# Homo sapiens LRP8 Low-density lipoprotein receptor-related protein 8

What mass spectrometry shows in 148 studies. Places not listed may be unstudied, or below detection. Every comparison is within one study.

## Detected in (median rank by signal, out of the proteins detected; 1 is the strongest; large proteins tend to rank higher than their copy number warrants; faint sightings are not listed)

cerebrospinal fluid — rank 620 of 1200 (2 studies, 570 to 670)
SW48 cells — rank 1400 of 3400 (1 study)
differentiated neural progenitor cells — rank 1900 of 5900 (1 study)
umbilical vein endothelial cells — rank 2100 of 6500 (1 study)
blastocyst — rank 2000 of 5800 (1 study)
skeletal muscle fibers — rank 1600 of 3200 (1 study)
SW620 cells — rank 2500 of 6500 (1 study)
granulosa cells — rank 2200 of 4600 (1 study)
HEK293 Flp-In cells — rank 3000 of 8400 (1 study)
U251 cells — rank 2400 of 5400 (1 study)
SU.86.86 cells — rank 3000 of 7900 (1 study)
MelJuSo cells — rank 2800 of 6700 (1 study)
COR-L24 cells — rank 3200 of 8500 (1 study)
HT-29 cells — rank 3200 of 8000 (2 studies, 1200 to 5100)
WaGa cells (Homo sapiens with Merkel cell polyomavirus) — rank 2300 of 4000 (1 study)
glioma stem cells — rank 3400 of 8500 (2 studies, 3100 to 3700)
cerebral organoids — rank 3200 of 7500 (3 studies, 1100 to 5300)
iPSC-derived neural cells — rank 3400 of 8300 (1 study)
diffuse intrinsic pontine glioma cells — rank 2600 of 4100 (1 study)
iPSC-derived cardiac cells — rank 3500 of 6800 (1 study)
iPSC-derived astrocytes — rank 3500 of 6800 (3 studies, 1500 to 4400)
JJN-3 cells — rank 3900 of 8400 (1 study)
MKL-1 cells (Homo sapiens with Merkel cell polyomavirus) — rank 2700 of 3900 (1 study)
HCCLM3 cells — rank 3300 of 5800 (1 study)
HCT-15 cells — rank 3400 of 5900 (2 studies, 3300 to 3500)
WM239A cells — rank 3800 of 7200 (1 study)
NCI-H929 cells — rank 4200 of 8500 (1 study)
PC-3 cells — rank 4300 of 9000 (1 study)
GSC456 glioblastoma stem cells — rank 3800 of 7000 (1 study)
MDA-MB-231 cells — rank 4600 of 9400 (3 studies, 3500 to 6100)
breast tumor — rank 3200 of 4600 (1 study)
iPSC-derived neurons — rank 4200 of 7600 (2 studies, 3100 to 5200)
HT-1080 cells — rank 4400 of 8500 (2 studies, 4200 to 4600)
K029A cells — rank 3900 of 6600 (1 study)
U-87 MG cells — rank 4300 of 7900 (2 studies, 4000 to 4600)
PANC-1 cells — rank 4300 of 7800 (1 study)
fibroblasts — rank 4000 of 6800 (1 study)
1321N1 cells — rank 5100 of 11000 (1 study)
medulloblastoma — rank 4500 of 8200 (1 study)
urothelial cells (Homo sapiens with BK polyomavirus) — rank 4300 of 7500 (1 study)
SK-MEL-147 cells — rank 4400 of 8000 (1 study)
medulloblastoma tumor — rank 4500 of 8300 (1 study)
A375 cells — rank 4100 of 6800 (5 studies, 3400 to 4400)
cortical organoids — rank 3900 of 6100 (1 study)
iPSC-derived astrocytes (Homo sapiens with JC polyomavirus) — rank 4400 of 7600 (1 study)
urothelial cells — rank 4400 of 7500 (1 study)
Jurkat cells — rank 4400 of 7700 (3 studies, 3700 to 4800)
SK-MEL-28 cells — rank 5300 of 11000 (1 study)
D283 Med cells — rank 5000 of 9600 (1 study)
Merkel cell carcinoma xenograft tumor (Homo sapiens with Mus musculus) — rank 5300 of 11000 (1 study)
iPSC-derived dopaminergic neurons — rank 4900 of 8800 (1 study)
foreskin fibroblasts — rank 4400 of 7200 (1 study)
BLM cells — rank 4600 of 7700 (1 study)
LPS141 cells — rank 4800 of 8200 (1 study)
CD4+ T cells — rank 4700 of 7700 (1 study)
renal proximal tubular epithelial cells (Homo sapiens with BK polyomavirus) — rank 4600 of 7500 (1 study)
renal proximal tubular epithelial cells — rank 4700 of 7500 (1 study)
neural stem cells — rank 4900 of 8400 (2 studies, 4400 to 5400)
HCT116 cells — rank 4800 of 7800 (7 studies, 3100 to 6500)
A431 cells — rank 4900 of 8000 (2 studies, 4800 to 4900)
BT-549 cells — rank 4700 of 7500 (1 study)
IMR-90 cells — rank 4700 of 7500 (1 study)
LM2 cells — rank 4700 of 7400 (1 study)
A549-hACE2 cells (Homo sapiens with Severe acute respiratory syndrome coronavirus 2) — rank 4600 of 6700 (1 study)
Huh7 cells — rank 4700 of 7300 (2 studies, 4700 to 4800)
glioblastoma cells — rank 4700 of 7200 (1 study)
RKO cells — rank 4700 of 7000 (1 study)
A549 cells (Homo sapiens with Influenza A virus) — rank 5200 of 8600 (1 study)
melanoma cells — rank 4900 of 7400 (1 study)
retinal pigment epithelium — rank 4800 of 7100 (1 study)
A549-hACE2 cells — rank 4700 of 6700 (1 study)
HFFF-TERT fibroblasts (Homo sapiens with human cytomegalovirus) — rank 4900 of 7300 (1 study)
induced pluripotent stem cells — rank 5000 of 7700 (5 studies, 3900 to 5300)
fibroblasts (Homo sapiens with Human betaherpesvirus 5) — rank 4700 of 6900 (1 study)
iPSC-derived retinal pigment epithelium — rank 5000 of 7600 (1 study)
ARPE-19 cells — rank 5300 of 8300 (1 study)
cholangiocytes — rank 5100 of 7500 (1 study)
OCI-Ly1 cells — rank 5200 of 7900 (1 study)
prefrontal cortex — rank 5400 of 8500 (1 study)
NCI-H2030 cells — rank 5300 of 7900 (1 study)
SH-SY5Y cells — rank 5600 of 8500 (2 studies, 5100 to 6000)
induced neurons — rank 5700 of 8700 (2 studies, 5200 to 6100)
iPSC-derived neuronal cells — rank 5300 of 7600 (1 study)
HMy2.C1R cells — rank 5400 of 7700 (1 study)
MM.1S cells — rank 5600 of 8300 (1 study)
A549 cells — rank 5500 of 8000 (3 studies, 5000 to 5700)
SK-MEL-2 cells — rank 5600 of 8000 (1 study)
MCF7 cells — rank 5800 of 8600 (1 study)
Flp-In T-REx 293 cells — rank 5700 of 8300 (1 study)
NCI-H660 cells — rank 6200 of 9500 (1 study)
HEK293 cells — rank 6400 of 9800 (2 studies, 6000 to 6900)
embryonic stem cells — rank 6300 of 9300 (2 studies, 6000 to 6600)
MDA-MB-468 cells — rank 6900 of 11000 (1 study)
embryoid bodies — rank 6500 of 9500 (1 study)

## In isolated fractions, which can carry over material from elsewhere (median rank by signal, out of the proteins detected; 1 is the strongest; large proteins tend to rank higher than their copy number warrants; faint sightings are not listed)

PANC-1 cells, cell surface — rank 120 of 1400 (1 study)
HaCaT cells, cell surface — rank 180 of 1100 (1 study)
colorectal cancer organoids, culture medium — rank 360 of 3700 (1 study)
MIA PaCa-2 cells, cell surface — rank 240 of 1300 (1 study)
RKO cells, culture medium — rank 390 of 2200 (1 study)
pancreatic stellate cells, cell surface — rank 520 of 1800 (1 study)
retinal pigment epithelium, mitochondria-enriched fraction — rank 1200 of 4100 (1 study)
IMR-5 cells, plasma membrane — rank 1300 of 4500 (1 study)
cerebral cortex, microvessels — rank 1600 of 6100 (1 study)
A549 cells, early endosomes (Homo sapiens with Influenza A virus) — rank 1800 of 7400 (1 study)

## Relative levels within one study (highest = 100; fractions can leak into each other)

central nervous system cancer cell lines 100, pancreas cancer cell lines 75, lung cancer cell lines 74, esophagus cancer cell lines 72, down to bone cancer cell lines 50
BT-549 cells 100, SK-BR-3 cells 95, HCC1187 cells 93, HCC1954 cells 83, down to MCF7 cells 43
SUM149PT cells 100, MDA-MB-157 cells 64, BT-20 cells 48, CAL-51 cells 46, down to HCC1419 cells 27
MDA-MB-468 cells 100, BT-549 cells 73, HCC2157 cells 61, MDA-MB-231 cells 61, down to SUM185PE cells 25
HT-29 cells 100, induced pluripotent stem cells 27, RKO cells 16
REH cells cell surface 100, SEM cells cell surface 79, BV-173 cells cell surface 35, TOM-1 cells cell surface 33, down to EBV B lymphoblastoid cells cell surface 17
SU.86.86 cells 100, COR-L24 cells 98, KYSE-270 cells 1, TT cells 1
Jurkat cells 100, SK-N-AS cells 59, CAL-33 cells 55, HEK293T cells 42
NCI-H1437 cells culture medium 100, NCI-H1975 cells culture medium 47, NCI-H23 cells culture medium 17

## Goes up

6 Gy irradiation (48 h) vs untreated, in PBRM1 knockout cells [human 1BR3-hTERT immortalized fibroblasts]: 5.1× (n=2)
COVID-19 patients vs healthy controls [high-abundance-protein-depleted serum from adult humans]: 1.5× (n=7)
cortical organoids (IDMA medium) vs undifferentiated iPSCs [10-week cortical organoids differentiated from human induced pluripotent stem cells vs human induced pluripotent stem cells (UCLiOO017-A-1 line)]: 1.6× (n=3)
covalent PIN1 inhibitor CL71 vs DMSO [cultured human cells]: 1.3× (n=2)
covalent PIN1 inhibitor CL74 vs DMSO [cultured human cells]: 1.5× (n=2)
10 mM FAC vs untreated [human Huh7 hepatoma cells]: 1.6× (n=4)
Ngn2-induced neurons (18 days) vs hiPSCs [human hiPSC-derived Ngn2-induced neurons vs human hiPSCs]: 3.7× (n=2)
pitavastatin (24 h) vs DMSO, in BRAF-inhibitor resistant cells [human K029A melanoma cells]: 1.3× (n=3)
pitavastatin (24 h) vs DMSO, in LacZ-expressing cells [chronically BRAF-inhibitor adapted human K029A melanoma cells]: 1.5× (n=3)
ATP6V1E1 knockdown vs non-targeting control [lysosomes isolated by Lyso-IP from human K562 CRISPRi cells (total lysosomal extract)]: 6.3× (n=3)
MALAT1 knockdown vs negative control [human LM3 hepatocellular carcinoma cells]: 2.1× (n=3)
CL1-5 cell line vs CL1-0 cell line [membrane proteins from human lung adenocarcinoma cell lines]: 3.2× (n=3)
cisplatin-resistant vs cisplatin-sensitive [human MDA-MB-231 triple-negative breast cancer cells]: 1.5× (n=3)
palbociclib (7 days) vs DMSO, in serum-containing medium [human MDA-MB-231 breast cancer cells]: 1.6× (n=2)
acidic pH 6.4 vs pH 7.4, both in hypoxia [human SW1222 colorectal cancer cells]: 1.8× (n=3)
10 µM ALGERNON (72 h) vs untreated [human U251 glioblastoma cells]: 2× (n=3)
temozolomide for 6 days vs untreated [human U251 glioblastoma cells under continuous temozolomide treatment]: 1.8× (n=5)
TA shRNA knockdown vs no knockdown, both with doxycycline for 9 days [human WaGa Merkel cell carcinoma cells]: 2.3× (n=3)

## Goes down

day 25 vs day 0 of differentiation [human cerebral organoids derived from stem cells]: 1.6× (n=4)
day 43 vs day 0 of differentiation [human cerebral organoids derived from stem cells]: 1.9× (n=4)
day 70 vs day 0 of differentiation [human cerebral organoids derived from stem cells]: 2.1× (n=4)
day 120 vs day 0 of differentiation [human cerebral organoids derived from stem cells]: 1.7× (n=4)
subarachnoid hemorrhage vs control [cerebrospinal fluid from human patients]: 1.5× (n=4)
Torin plus ATR inhibitor vs Torin alone [cultured human cells (FamC set)]: 1.4× (n=4)
5 µM FRB44 vs untreated [patient-derived GNS166 glioma stem cells cultured as adherent neural stem cell cultures]: 1.8× (n=4)
5 µM FRB56 vs untreated [patient-derived GNS166 glioma stem cells cultured as adherent neural stem cell cultures]: 2.7× (n=4)
TGFB1 (10 ng/mL, 48 h) vs untreated [human HCCLM3 hepatocellular carcinoma cells]: 3.2× (n=3)
FLAG-UPF3A overexpression vs wild type [human HEK293 cells]: quantified only in wild type (n=4)
Torin2 (24 h) vs DMSO [human HMC3 microglial cells]: 2.1× (n=3)
replicative senescent vs proliferative, both ATP-supplemented [NP-40-soluble fraction of human IMR90 lung fibroblasts]: 1.6× (n=4)
induced hepatocytes vs iPSCs, both control [induced hepatocytes differentiated from human iPSCs in culture vs human induced pluripotent stem cells]: quantified only in iPSC control (n=5)
JC polyomavirus infection (day 28) vs mock infection [small extracellular vesicles from the supernatant of human iPSC-derived astrocytes]: 2.3× (n=4)
day 3 of neuronal differentiation vs undifferentiated iPSCs [human KOLF2.1J iPSCs differentiated into neurons in culture]: 2× (n=5)
day 1 vs day 0 of doxycycline-induced NGN3 differentiation [human NGN3-inducible iPSC-derived neurons (NGN3m line) differentiated in culture]: quantified only in Day 0 (n=3)
day 3 vs day 0 of doxycycline-induced NGN3 differentiation [human NGN3-inducible iPSC-derived neurons (NGN3m line) differentiated in culture]: quantified only in Day 0 (n=3)
day 5 vs day 0 of doxycycline-induced NGN3 differentiation [human NGN3-inducible iPSC-derived neurons (NGN3m line) differentiated in culture]: quantified only in Day 0 (n=3)
HSV-1 (MOI 0.1, 5 days) vs mock infection [human iPSC-derived (KOLF2.1J) neurons differentiated for 21 days]: 2.1× (n=3)
pitavastatin plus GGPP vs pitavastatin alone, in BRAF-inhibitor resistant cells [human K029A melanoma cells]: 1.4× (n=3)
doxycycline-induced CTTN knockdown vs uninduced [Mel-167 circulating melanoma tumor cell line with doxycycline-inducible CTTN shRNA]: 2.6× (n=3)
palbociclib (24 h) vs DMSO [human MM.1S multiple myeloma cells]: 1.3× (n=2)
RMC-7977 (168 h) vs DMSO [human PANC-1 pancreatic cancer cells]: 2.8× (n=3)
500 nM brequinar (7 days) vs DMSO [human PaTu-8902 pancreatic cancer cells]: 1.9× (n=3)
5 uM brequinar (7 days) vs DMSO [human PaTu-8902 pancreatic cancer cells]: 2.7× (n=3)
5 uM brequinar (24 h) vs DMSO [human PaTu-8988T pancreatic cancer cells]: 1.5× (n=3)
day 3 vs day 0 of neuronal induction, 2D culture [human ReNcell neural stem cells differentiated into neurons]: 1.3× (n=2)
day 8 vs day 0 of neuronal induction, 2D culture [human ReNcell neural stem cells differentiated into neurons]: 1.5× (n=2)
day 3 vs day 0 of neuronal induction, 3D culture [human ReNcell neural stem cells differentiated into neurons]: 2× (n=2)
day 8 vs day 0 of neuronal induction, 3D culture [human ReNcell neural stem cells differentiated into neurons]: 1.8× (n=2)
day 18 vs day 0 of neuronal induction, 3D culture [human ReNcell neural stem cells differentiated into neurons]: 1.8× (n=2)
12 h after enzymatic dissociation vs undissociated monolayer [human induced pluripotent stem cell-derived retinal pigment epithelium monolayers]: 1.7× (n=3)
48 h after enzymatic dissociation vs undissociated monolayer [human induced pluripotent stem cell-derived retinal pigment epithelium monolayers]: 1.5× (n=3)
MVA infection with cytosine arabinoside (12 h) vs mock-infected (12 h) [PMA-differentiated human THP-1 macrophages]: 1.4× (n=2)
TBXT-inhibiting DARPin D4 vs control DARPin E3_5, both with non-targeting sgRNA [human UM-Chor1 chordoma cells expressing Cas9]: 1.6× (n=3)
reconditioning with whole blood vs decellularized [tissue-engineered human veins]: 1.8× (n=15)

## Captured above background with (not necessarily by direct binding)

mycBirA*-Rab11a vs mycBirA* alone [streptavidin pull-downs from human A2780 ovarian cancer cells expressing mycBirA*]: quantified only in Rab11a (n=4)
mycBirA*-Rab25 vs mycBirA* alone [streptavidin pull-downs from human A2780 ovarian cancer cells expressing mycBirA*]: quantified only in Rab25 (n=4)
CD9-TurboID vs cytosolic TurboID, 60 min biotin [streptavidin pull-downs of biotinylated proteins from CD9-knockout human A549 lung epithelial cells]: quantified only in CD9 uninfected 60 min (n=3)
CD9-TurboID vs cytosolic TurboID, 240 min biotin [streptavidin pull-downs of biotinylated proteins from CD9-knockout human A549 lung epithelial cells]: quantified only in CD9 uninfected 240 min (n=3)
StcE E447D pull-down vs unenriched lysate [StcE E447D mucin pull-downs from human Capan-2 pancreatic cancer cell lysate vs human Capan-2 pancreatic cancer cell lysate]: 2100× (n=3)
biotinylated glycoproteins vs non-biotinylated background, parental cells [cell surface of human 293T cells]: quantified only in PAR surface (n=4)
biotinylated glycoproteins vs non-biotinylated background, TECPR2 mutant cells [cell surface of human 293T cells]: quantified only in MUT surface (n=4)
StcE E447D pull-down vs unenriched lysate [StcE E447D mucin pull-downs from human K562 leukemia cell lysate vs human K562 leukemia cell lysate]: 3700× (n=3)
TLR7 probe vs IgG control [streptavidin pull-downs of cell-surface proximity-labelled human MEL562 melanoma cells]: 7.6× (n=3)
StcE E447D pull-down vs unenriched lysate [StcE E447D mucin pull-downs from human OVCAR-3 ovarian cancer cell lysate vs human OVCAR-3 ovarian cancer cell lysate]: 250× (n=3)
surface-biotinylated capture vs control capture, hypoxia [streptavidin pull-downs from patient-derived glioblastoma culture U3017MG]: 13× (n=3)
endocytosed biotinylated capture vs control capture, hypoxia [streptavidin pull-downs from patient-derived glioblastoma culture U3017MG]: 13× (n=3)
StcE E447D pull-down vs unenriched lysate [StcE E447D mucin pull-downs from human SK-BR-3 breast cancer cell lysate vs human SK-BR-3 breast cancer cell lysate]: 19000× (n=3)
surface-biotinylated capture vs control capture, normoxia [streptavidin pull-downs from human U87MG glioma cells]: quantified only in Surface normoxia (n=3)
endocytosed biotinylated capture vs control capture, normoxia [streptavidin pull-downs from human U87MG glioma cells]: quantified only in Endocytosed normoxia (n=3)

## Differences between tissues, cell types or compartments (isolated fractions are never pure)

isolated cerebral vessels vs bulk cortical tissue [cortical brain tissue of healthy adult humans]: 3.7× higher (n=4)
HT-29 cells vs iPSCs [Homo sapiens]: 3.5× higher (n=3)
RKO cells vs iPSCs [Homo sapiens]: 1.7× lower (n=3)